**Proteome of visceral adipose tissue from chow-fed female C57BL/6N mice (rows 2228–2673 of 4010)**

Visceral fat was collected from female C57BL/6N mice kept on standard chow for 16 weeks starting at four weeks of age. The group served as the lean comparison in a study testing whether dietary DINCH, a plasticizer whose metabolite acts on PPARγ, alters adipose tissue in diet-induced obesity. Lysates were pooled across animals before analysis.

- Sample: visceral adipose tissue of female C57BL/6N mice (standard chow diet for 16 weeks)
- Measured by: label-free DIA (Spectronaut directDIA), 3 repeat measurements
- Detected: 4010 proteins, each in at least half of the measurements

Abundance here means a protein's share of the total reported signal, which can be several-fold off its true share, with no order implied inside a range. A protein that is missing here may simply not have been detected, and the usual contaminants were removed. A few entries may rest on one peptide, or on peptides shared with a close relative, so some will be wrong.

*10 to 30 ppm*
- Abat, 4-aminobutyrate aminotransferase, mitochondrial
- Abce1, ATP-binding cassette sub-family E member 1
- Abcg2, Broad substrate specificity ATP-binding cassette transporter ABCG2
- Abhd11, sn-1-specific diacylglycerol lipase ABHD11
- Acot9, Acyl-coenzyme A thioesterase 9, mitochondrial
- Actr1b, Beta-centractin
- Acy1, Aminoacylase-1
- Adgre5, Adhesion G protein-coupled receptor E5
- Adsl, Adenylosuccinate lyase
- Adss1, Adenylosuccinate synthetase isozyme 1
- Agfg1, Arf-GAP domain and FG repeat-containing protein 1
- Agrn, Agrin
- Aldh3a1, Aldehyde dehydrogenase, dimeric NADP-preferring
- Aldh5a1, Succinate-semialdehyde dehydrogenase, mitochondrial
- Ankrd17, Ankyrin repeat domain-containing protein 17
- Ankrd27, Ankyrin repeat domain-containing protein 27
- Ano10, Anoctamin-10
- Ano6, Anoctamin-6
- Ap1m1, AP-1 complex subunit mu-1
- Api5, Apoptosis inhibitor 5
- Appl2, DCC-interacting protein 13-beta
- Aqp7, Aquaporin-7
- Arap1, Arf-GAP with Rho-GAP domain, ANK repeat and PH domain-containing protein 1
- Arhgef6, Rho guanine nucleotide exchange factor 6
- Arpp19, cAMP-regulated phosphoprotein 19
- Ash2l, Set1/Ash2 histone methyltransferase complex subunit ASH2
- Atad3a, ATPase family AAA domain-containing protein 3A
- Atg16l1, Autophagy-related protein 16-1
- Atg7, Ubiquitin-like modifier-activating enzyme ATG7
- Atl2, Atlastin-2
- Atp2a2, Sarcoplasmic/endoplasmic reticulum calcium ATPase 2
- Atp5mg, ATP synthase F(0) complex subunit g, mitochondrial
- Atp6v1h, V-type proton ATPase subunit H
- Atp9a, Probable phospholipid-transporting ATPase IIA
- Atrx, Transcriptional regulator ATRX
- Atxn10, Ataxin-10
- Bag1, BAG family molecular chaperone regulator 1
- Banf1, Barrier-to-autointegration factor
- Bcas3, BCAS3 microtubule associated cell migration factor
- Bles03, UPF0696 protein C11orf68 homolog
- Bloc1s1, Biogenesis of lysosome-related organelles complex 1 subunit 1
- Bola2, BolA-like protein 2
- Bst2, Bone marrow stromal antigen 2
- C1qtnf9, Complement C1q and tumor necrosis factor-related protein 9
- Ccdc43, Coiled-coil domain-containing protein 43
- Cd209b, CD209 antigen-like protein B
- Cd55, Complement decay-accelerating factor, GPI-anchored
- Cdc42ep1, Cdc42 effector protein 1
- Cdk2ap1, Cyclin-dependent kinase 2-associated protein 1
- Cdkn1b, Cyclin-dependent kinase inhibitor 1B
- Cert1, Ceramide transfer protein
- Ces2a, Pyrethroid hydrolase Ces2a
- Ces3a, Carboxylesterase 3A
- Cgnl1, Cingulin-like protein 1
- Cherp, Calcium homeostasis endoplasmic reticulum protein
- Ciao2b, Cytosolic iron-sulfur assembly component 2B
- Clec10a, C-type lectin domain family 10 member A
- Cmas, N-acylneuraminate cytidylyltransferase
- Cmc4, Cx9C motif-containing protein 4
- Cnn2, Calponin-2
- Cnrip1, CB1 cannabinoid receptor-interacting protein 1
- Col12a1, Collagen alpha-1(XII) chain
- Col6a5, Collagen alpha-5(VI) chain
- Colgalt1, Procollagen galactosyltransferase 1
- Commd1, COMM domain-containing protein 1
- Cops7a, COP9 signalosome complex subunit 7a
- Coq5, 2-methoxy-6-polyprenyl-1,4-benzoquinol methylase, mitochondrial
- Cox17, Cytochrome c oxidase copper chaperone
- Cpne2, Copine-2
- Crocc2, Ciliary rootlet coiled-coil protein 2
- Csf1r, Macrophage colony-stimulating factor 1 receptor
- Csnk2b, Casein kinase II subunit beta
- Csrp2, Cysteine and glycine-rich protein 2
- Cst3, Cystatin-C
- Cstf2, Cleavage stimulation factor subunit 2
- Ctbp2, C-terminal-binding protein 2
- Ctnna1, Catenin alpha-1
- Ctsf, Cathepsin F
- Ctso, Cathepsin O
- Cwc27, Spliceosome-associated protein CWC27 homolog
- Cyp4v2, Cytochrome P450 4V2
- Cyth3, Cytohesin-3
- Dcaf7, DDB1- and CUL4-associated factor 7
- Ddhd2, Triacylglycerol hydrolase DDHD2
- Ddx46, Probable ATP-dependent RNA helicase DDX46
- Ddx6, Probable ATP-dependent RNA helicase DDX6
- Derl1, Derlin-1
- Dgat1, Diacylglycerol O-acyltransferase 1
- Dhps, Deoxyhypusine synthase
- Dhrs1, Dehydrogenase/reductase SDR family member 1
- Dhx29, ATP-dependent RNA helicase DHX29
- Dhx9, ATP-dependent RNA helicase A
- Diaph1, Protein diaphanous homolog 1
- Diaph2, Protein diaphanous homolog 2
- Dmbt1, Scavenger receptor cysteine-rich domain-containing protein DMBT1
- Dnah2, Dynein axonemal heavy chain 2
- Dnajb1, DnaJ homolog subfamily B member 1
- Dok2, Docking protein 2
- Dtx3l, E3 ubiquitin-protein ligase DTX3L
- Dync1h1, Cytoplasmic dynein 1 heavy chain 1
- Dynlt3, Dynein light chain Tctex-type 3
- Ebp, 3-beta-hydroxysteroid-Delta(8),Delta(7)-isomerase
- Eci2, Enoyl-CoA delta isomerase 2
- Eepd1, Endonuclease/exonuclease/phosphatase family domain-containing protein 1
- Efl1, Elongation factor-like GTPase 1
- Efr3a, Protein EFR3 homolog A
- Egln1, Egl nine homolog 1
- Eif1, Eukaryotic translation initiation factor 1
- Eif2b5, Translation initiation factor eIF2B subunit epsilon
- Eif2s3y, Eukaryotic translation initiation factor 2 subunit 3, Y-linked
- Eif3b, Eukaryotic translation initiation factor 3 subunit B
- Eif3k, Eukaryotic translation initiation factor 3 subunit K
- Eif3l, Eukaryotic translation initiation factor 3 subunit L
- Eif4a2, Eukaryotic initiation factor 4A-II
- Eif4e, Eukaryotic translation initiation factor 4E
- Enoph1, Enolase-phosphatase E1
- Ensa, Alpha-endosulfine
- Epb41, Protein 4.1
- Eps8, Epidermal growth factor receptor kinase substrate 8
- Ergic1, Endoplasmic reticulum-Golgi intermediate compartment protein 1
- Ethe1, Persulfide dioxygenase ETHE1, mitochondrial
- Evpl, Envoplakin
- Exosc6, Exosome complex component MTR3
- Exosc8, Exosome complex component RRP43
- F11r, Junctional adhesion molecule A
- Fadd, FAS-associated death domain protein
- Fam114a1, Protein Noxp20
- Fblim1, Filamin-binding LIM protein 1
- Fbln2, Fibulin-2
- Fbxo41, F-box only protein 41
- Fcgr2, Low affinity immunoglobulin gamma Fc region receptor II
- Fcho2, F-BAR domain only protein 2
- Fdps, Farnesyl pyrophosphate synthase
- Fen1, Flap endonuclease 1
- Fhit, Bis(5'-adenosyl)-triphosphatase
- Fis1, Mitochondrial fission 1 protein
- Flad1, FAD synthase
- Fmo5, Flavin-containing monooxygenase 5
- Fuca1, Tissue alpha-L-fucosidase
- Galc, Galactocerebrosidase
- Gas7, Growth arrest-specific protein 7
- Gbp5, Guanylate-binding protein 5
- Get4, Golgi to ER traffic protein 4 homolog
- Gfm1, Elongation factor G, mitochondrial
- Ggps1, Geranylgeranyl pyrophosphate synthase
- Ggt1, Glutathione hydrolase 1 proenzyme
- Gigyf2, GRB10-interacting GYF protein 2
- Gimap4, GTPase IMAP family member 4
- Gla, Alpha-galactosidase A
- Glipr2, Golgi-associated plant pathogenesis-related protein 1
- Glrx5, Glutaredoxin-related protein 5, mitochondrial
- Gls, Glutaminase kidney isoform, mitochondrial
- Gltp, Glycolipid transfer protein
- Gmds, GDP-mannose 4,6 dehydratase
- Gnb4, Guanine nucleotide-binding protein subunit beta-4
- Golga2, Golgin subfamily A member 2
- Gpat3, Glycerol-3-phosphate acyltransferase 3
- Gpatch11, G patch domain-containing protein 11
- Gpihbp1, Glycosylphosphatidylinositol-anchored high density lipoprotein-binding protein 1
- Gprin3, G protein-regulated inducer of neurite outgrowth 3
- Gps1, COP9 signalosome complex subunit 1
- Gpx7, Glutathione peroxidase 7
- Gstk1, Glutathione S-transferase kappa 1
- H2-Aa, H-2 class II histocompatibility antigen, A-B alpha chain
- Habp2, Factor VII-activating protease
- Hdac1, Histone deacetylase 1
- Hexim1, Protein HEXIM1
- Hgfac, Hepatocyte growth factor activator serine protease
- Hint3, Adenosine 5'-monophosphoramidase HINT3
- Hip1, Huntingtin-interacting protein 1
- Hmgcs1, Hydroxymethylglutaryl-CoA synthase, cytoplasmic
- Hnrnpul1, Heterogeneous nuclear ribonucleoprotein U-like protein 1
- Hoga1, 4-hydroxy-2-oxoglutarate aldolase, mitochondrial
- Hp1bp3, Heterochromatin protein 1-binding protein 3
- Hpd, 4-hydroxyphenylpyruvate dioxygenase
- Hsd17b11, Estradiol 17-beta-dehydrogenase 11
- Hspa14, Heat shock 70 kDa protein 14
- Htra1, Serine protease HTRA1
- Hykk, Hydroxylysine kinase
- Icam1, Intercellular adhesion molecule 1
- Idi1, Isopentenyl-diphosphate Delta-isomerase 1
- Ifi204, Interferon-activable protein 204
- Ifi211, Interferon-activable protein 211
- Igf2r, Cation-independent mannose-6-phosphate receptor
- Ighv1-84, Immunoglobulin heavy variable 1-84
- Il16, Pro-interleukin-16
- Ilf2, Interleukin enhancer-binding factor 2
- Impact, Protein IMPACT
- IntS13, Integrator complex subunit 13
- Irf2bp2, Interferon regulatory factor 2-binding protein 2
- Irf2bpl, Probable E3 ubiquitin-protein ligase IRF2BPL
- Irf3, Interferon regulatory factor 3
- Irgq, Immunity-related GTPase family Q protein
- Isoc2a, Isochorismatase domain-containing protein 2A
- Itga1, Integrin alpha-1
- Jmjd7, Bifunctional peptidase and (3S)-lysyl hydroxylase Jmjd7
- Jup, Junction plakoglobin
- Kcmf1, E3 ubiquitin-protein ligase KCMF1
- Kgd4, Alpha-ketoglutarate dehydrogenase component 4
- Klhl22, Kelch-like protein 22
- Kpna4, Importin subunit alpha-3
- Kyat1, Kynurenine--oxoglutarate transaminase 1
- Kyat3, Kynurenine--oxoglutarate transaminase 3
- Lama1, Laminin subunit alpha-1
- Lamtor3, Ragulator complex protein LAMTOR3
- Lancl1, Glutathione S-transferase LANCL1
- Ldah, Lipid droplet-associated hydrolase
- Lgals2, Galectin-2
- Lhpp, Phospholysine phosphohistidine inorganic pyrophosphate phosphatase
- Lrrc59, Leucine-rich repeat-containing protein 59
- Lrrfip1, Leucine-rich repeat flightless-interacting protein 1
- Lrrfip2, Leucine-rich repeat flightless-interacting protein 2
- Lsm2, U6 snRNA-associated Sm-like protein LSm2
- Lzic, Protein LZIC
- Man1a1, Mannosyl-oligosaccharide 1,2-alpha-mannosidase IA
- Man2b1, Lysosomal alpha-mannosidase
- Manba, Beta-mannosidase
- Map6, Microtubule-associated protein 6
- Mark2, Serine/threonine-protein kinase MARK2
- Mia3, Transport and Golgi organization protein 1 homolog
- Mif4gd, MIF4G domain-containing protein
- Mkrn2, E3 ubiquitin-protein ligase makorin-2
- Mlf2, Myeloid leukemia factor 2
- Mob4, MOB-like protein phocein
- Mocs1, Molybdenum cofactor biosynthesis protein 1
- Mpdu1, Mannose-P-dolichol utilization defect 1 protein
- Mpdz, Multiple PDZ domain protein
- Mrpl21, Large ribosomal subunit protein bL21m
- Mrps15, Small ribosomal subunit protein uS15m
- Mrps22, Small ribosomal subunit protein mS22
- Mrps31, Small ribosomal subunit protein mS31
- Mtx2, Metaxin-2
- Mup3, Major urinary protein 3
- Mvd, Diphosphomevalonate decarboxylase
- Myh7, Myosin-7
- Myl2, Myosin regulatory light chain 2, ventricular/cardiac muscle isoform
- Mylk2, Myosin light chain kinase 2, skeletal/cardiac muscle
- Myof, Myoferlin
- Myoz2, Myozenin-2
- Myoz3, Myozenin-3
- Nae1, NEDD8-activating enzyme E1 regulatory subunit
- Ncor1, Nuclear receptor corepressor 1
- Ndufaf7, Protein arginine methyltransferase NDUFAF7, mitochondrial
- Ndufb9, NADH dehydrogenase [ubiquinone] 1 beta subcomplex subunit 9
- Ndufs4, NADH dehydrogenase [ubiquinone] iron-sulfur protein 4, mitochondrial
- Nefl, Neurofilament light polypeptide
- Nek9, Serine/threonine-protein kinase Nek9
- Neu1, Sialidase-1
- Niban2, Protein Niban 2
- Nme1, Nucleoside diphosphate kinase A
- Nova1, RNA-binding protein Nova-1
- Nrf1, Nuclear respiratory factor 1
- Nucb1, Nucleobindin-1
- Nudt14, Uridine diphosphate glucose pyrophosphatase NUDT14
- Nudt2, Bis(5'-nucleosyl)-tetraphosphatase [asymmetrical]
- Nup37, Nucleoporin Nup37
- Opa1, Dynamin-like GTPase OPA1, mitochondrial
- Osgep, tRNA N6-adenosine threonylcarbamoyltransferase
- Oxr1, Oxidation resistance protein 1
- Oxsm, 3-oxoacyl-[acyl-carrier-protein] synthase, mitochondrial
- P01630, Ig kappa chain V-II region 7S34.1
- P01786, Ig heavy chain V region MOPC 47A
- P10404, MLV-related proviral Env polyprotein
- P3h1, Prolyl 3-hydroxylase 1
- P4ha2, Prolyl 4-hydroxylase subunit alpha-2
- Pacsin3, Protein kinase C and casein kinase II substrate protein 3
- Pafah1b3, Platelet-activating factor acetylhydrolase IB subunit alpha1
- Papss1, Bifunctional 3'-phosphoadenosine 5'-phosphosulfate synthase 1
- Pawr, PRKC apoptosis WT1 regulator protein
- Pbxip1, Pre-B-cell leukemia transcription factor-interacting protein 1
- Pcbd2, Pterin-4-alpha-carbinolamine dehydratase 2
- Pcmt1, Protein-L-isoaspartate(D-aspartate) O-methyltransferase
- Pcyox1, Prenylcysteine oxidase 1
- Pdcd4, Programmed cell death protein 4
- Pde12, 2',5'-phosphodiesterase 12
- Pde3b, cGMP-inhibited 3',5'-cyclic phosphodiesterase 3B
- Pdk2, [Pyruvate dehydrogenase (acetyl-transferring)] kinase isozyme 2, mitochondrial
- Pecr, Peroxisomal trans-2-enoyl-CoA reductase
- Pef1, Peflin
- Pex14, Peroxisomal membrane protein PEX14
- Pfdn6, Prefoldin subunit 6
- Phactr4, Phosphatase and actin regulator 4
- Phf5a, PHD finger-like domain-containing protein 5A
- Phkb, Phosphorylase b kinase regulatory subunit beta
- Phlda3, Pleckstrin homology-like domain family A member 3
- Phyh, Phytanoyl-CoA dioxygenase, peroxisomal
- Pik3r1, Phosphatidylinositol 3-kinase regulatory subunit alpha
- Pithd1, PITH domain-containing protein 1
- Pkp2, Plakophilin-2
- Plbd1, Phospholipase B-like 1
- Plcb1, 1-phosphatidylinositol 4,5-bisphosphate phosphodiesterase beta-1
- Plin2, Perilipin-2
- Polr2e, DNA-directed RNA polymerases I, II, and III subunit RPABC1
- Pon2, Serum paraoxonase/arylesterase 2
- Ppfibp1, Liprin-beta-1
- Ppih, Peptidyl-prolyl cis-trans isomerase H
- Ppil1, Peptidyl-prolyl cis-trans isomerase-like 1
- Ppp1r9b, Neurabin-2
- Ppp2r1b, Serine/threonine-protein phosphatase 2A 65 kDa regulatory subunit A beta isoform
- Prkca, Protein kinase C alpha type
- Prom2, Prominin-2
- Prpf3, U4/U6 small nuclear ribonucleoprotein Prp3
- Prpf31, U4/U6 small nuclear ribonucleoprotein Prp31
- Prrc1, Protein PRRC1
- Prss56, Serine protease 56
- Prx, Periaxin
- Psip1, PC4 and SFRS1-interacting protein
- Psmb3, Proteasome subunit beta type-3
- Psmd6, 26S proteasome non-ATPase regulatory subunit 6
- Psmf1, Proteasome inhibitor PI31 subunit
- Ptma, Prothymosin alpha
- Ptpra, Receptor-type tyrosine-protein phosphatase alpha
- Ptprf, Receptor-type tyrosine-protein phosphatase F
- Pvalb, Parvalbumin alpha
- Pyhin1, Pyrin and HIN domain-containing protein 1
- Q6PIU9, Uncharacterized protein FLJ45252 homolog
- Rab35, Ras-related protein Rab-35
- Rab4b, Ras-related protein Rab-4B
- Rad23a, UV excision repair protein RAD23 homolog A
- Ranbp3, Ran-binding protein 3
- Rangap1, Ran GTPase-activating protein 1
- Rars1, Arginine--tRNA ligase, cytoplasmic
- Rbm17, Splicing factor 45
- Rbm5, RNA-binding protein 5
- Rbms2, RNA-binding motif, single-stranded-interacting protein 2
- Rbp1, Retinol-binding protein 1
- Rcn1, Reticulocalbin-1
- Rcsd1, CapZ-interacting protein
- Rdh14, Retinol dehydrogenase 14
- Reps1, RalBP1-associated Eps domain-containing protein 1
- Rheb, GTP-binding protein Rheb
- Rhob, Rho-related GTP-binding protein RhoB
- Rmdn1, Regulator of microtubule dynamics protein 1
- Rock2, Rho-associated protein kinase 2
- Rpap3, RNA polymerase II-associated protein 3
- Rpl10, Large ribosomal subunit protein uL16
- Rpl13a, Large ribosomal subunit protein uL13
- Rpl15, Large ribosomal subunit protein eL15
- Rpl23, Large ribosomal subunit protein uL14
- Rpl38, Large ribosomal subunit protein eL38
- Rragc, Ras-related GTP-binding protein C
- Rufy1, RUN and FYVE domain-containing protein 1
- Sart1, U4/U6.U5 tri-snRNP-associated protein 1
- Scarb1, Scavenger receptor class B member 1
- Scarb2, Lysosome membrane protein 2
- Scrn1, Secernin-1
- Sec16a, Protein transport protein Sec16A
- Sec61a1, Protein transport protein Sec61 subunit alpha isoform 1
- Sec61b, Protein transport protein Sec61 subunit beta
- Sephs1, Selenide, water dikinase 1
- Septin5, Septin-5
- Serpinb8, Serpin B8
- Serpind1, Heparin cofactor 2
- Serpinf1, Pigment epithelium-derived factor
- Setd7, Histone-lysine N-methyltransferase SETD7
- Sf3b3, Splicing factor 3B subunit 3
- Sf3b6, Splicing factor 3B subunit 6
- Sh3bgrl3, SH3 domain-binding glutamic acid-rich-like protein 3
- Shank3, SH3 and multiple ankyrin repeat domains protein 3
- Shmt2, Serine hydroxymethyltransferase, mitochondrial
- Shpk, Sedoheptulokinase
- Siglec1, Sialoadhesin
- Sirt2, NAD-dependent protein deacetylase sirtuin-2
- Sirt5, NAD-dependent protein deacylase sirtuin-5, mitochondrial
- Slc25a1, Tricarboxylate transport protein, mitochondrial
- Slc25a22, Mitochondrial glutamate carrier 1
- Slc25a24, Mitochondrial adenyl nucleotide antiporter SLC25A24
- Slc29a1, Equilibrative nucleoside transporter 1
- Smad2, Mothers against decapentaplegic homolog 2
- Smarca2, SWI/SNF-related matrix-associated actin-dependent regulator of chromatin subfamily A member 2
- Smarcb1, SWI/SNF-related matrix-associated actin-dependent regulator of chromatin subfamily B member 1
- Smarcc2, SWI/SNF complex subunit SMARCC2
- Smarce1, SWI/SNF-related matrix-associated actin-dependent regulator of chromatin subfamily E member 1
- Smpdl3a, Cyclic GMP-AMP phosphodiesterase SMPDL3A
- Snap29, Synaptosomal-associated protein 29
- Snrpe, Small nuclear ribonucleoprotein E
- Snx1, Sorting nexin-1
- Snx4, Sorting nexin-4
- Snx9, Sorting nexin-9
- Sp100, Nuclear autoantigen Sp-100
- Sparcl1, SPARC-like protein 1
- Speg, Striated muscle-specific serine/threonine-protein kinase
- Srp68, Signal recognition particle subunit SRP68
- Srpx2, Sushi repeat-containing protein SRPX2
- Srsf10, Serine/arginine-rich splicing factor 10
- Ssbp1, Single-stranded DNA-binding protein, mitochondrial
- Ssr4, Translocon-associated protein subunit delta
- Stat5a, Signal transducer and activator of transcription 5A
- Stim1, Stromal interaction molecule 1
- Stk26, Serine/threonine-protein kinase 26
- Stk4, Serine/threonine-protein kinase 4
- Sts, Steryl-sulfatase
- Stt3b, Dolichyl-diphosphooligosaccharide--protein glycosyltransferase subunit STT3B
- Stx6, Syntaxin-6
- Stx8, Syntaxin-8
- Stxbp2, Syntaxin-binding protein 2
- Stxbp3, Syntaxin-binding protein 3
- Sumf1, Formylglycine-generating enzyme
- Supt5h, Transcription elongation factor SPT5
- Synpo, Synaptopodin
- Tacc2, Transforming acidic coiled-coil-containing protein 2
- Tango2, Transport and Golgi organization 2 homolog
- Tbcel, Tubulin-specific chaperone cofactor E-like protein
- Tcerg1, Transcription elongation regulator 1
- Tdrd7, Tudor domain-containing protein 7
- Tecr, Very-long-chain enoyl-CoA reductase
- Tenm4, Teneurin-4
- Thoc6, THO complex subunit 6 homolog
- Timm10b, Mitochondrial import inner membrane translocase subunit Tim10 B
- Timm50, Mitochondrial import inner membrane translocase subunit TIM50
- Tle3, Transducin-like enhancer protein 3
- Tmod2, Tropomodulin-2
- Tnip1, TNFAIP3-interacting protein 1
- Tnpo1, Transportin-1
- Tom1l2, TOM1-like protein 2
- Tpp2, Tripeptidyl-peptidase 2
- Trappc1, Trafficking protein particle complex subunit 1
- Trappc13, Trafficking protein particle complex subunit 13
- Triobp, TRIO and F-actin-binding protein
- Tsc22d4, TSC22 domain family protein 4
- Tssc4, U5 small nuclear ribonucleoprotein TSSC4
- Ttc1, Tetratricopeptide repeat protein 1
- Ttc7b, Tetratricopeptide repeat protein 7B
- Ube2f, NEDD8-conjugating enzyme UBE2F
- Ube2z, Ubiquitin-conjugating enzyme E2 Z
- Ubqln1, Ubiquilin-1
- Uchl1, Ubiquitin carboxyl-terminal hydrolase isozyme L1
- Uck1, Uridine-cytidine kinase 1
- Ugt1a6, UDP-glucuronosyltransferase 1A6
- Unc119b, Protein unc-119 homolog B
- Upf1, Regulator of nonsense transcripts 1
- Uroc1, Urocanate hydratase
- Uros, Uroporphyrinogen-III synthase
- Usp15, Ubiquitin carboxyl-terminal hydrolase 15
- Usp4, Ubiquitin carboxyl-terminal hydrolase 4
- Vps11, Vacuolar protein sorting-associated protein 11 homolog
- Vps36, Vacuolar protein-sorting-associated protein 36
- Was, Actin nucleation-promoting factor WAS
- Wbp2, WW domain-binding protein 2
- Wdr24, GATOR2 complex protein WDR24
- Wipi2, WD repeat domain phosphoinositide-interacting protein 2
- Xrcc5, X-ray repair cross-complementing protein 5
- Ykt6, Synaptobrevin homolog YKT6
- Zfand2b, AN1-type zinc finger protein 2B
- Zhx2, Zinc fingers and homeoboxes protein 2
- Zranb2, Zinc finger Ran-binding domain-containing protein 2